== Mus musculus Extracellular matrix protein 2 (Ecm2) ==

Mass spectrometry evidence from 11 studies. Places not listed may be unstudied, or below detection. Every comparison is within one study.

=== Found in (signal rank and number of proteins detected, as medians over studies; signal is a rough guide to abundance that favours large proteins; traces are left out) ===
cerebrospinal fluid — rank 1000 of 2200 (3 studies, 790 to 1500)
thoracic aorta — rank 2700 of 7900 (1 study)
tendon — rank 1500 of 2300 (1 study)

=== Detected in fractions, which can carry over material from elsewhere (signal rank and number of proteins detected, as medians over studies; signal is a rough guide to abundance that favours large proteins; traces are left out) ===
tail tendon, soluble fraction — rank 620 of 2600 (1 study)

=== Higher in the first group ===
trametinib plus nintedanib (7 days) vs untreated — secreted proteins in concentrated culture supernatant of mouse 9091 pancreatic cancer cells — quantified only in 9091 day 7 (n=3)
high-fat diet vs normal chow diet — aorta arch of adult male Ldlr-/- mice — quantified only in High-fat diet (n=5)
smooth muscle Srf knockout vs Cre-negative control — whole aorta of Srf-floxed mice treated with tamoxifen — 1.6x (n=6)

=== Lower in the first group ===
DSS colitis day 80 vs healthy — decellularized extracellular matrix of colon from mice — 2.2x (n=5)
cold (5 °C) vs thermoneutral (30 °C), 3 weeks — subcutaneous white adipose tissue of male C57BL/6J mice — 1.5x (n=5)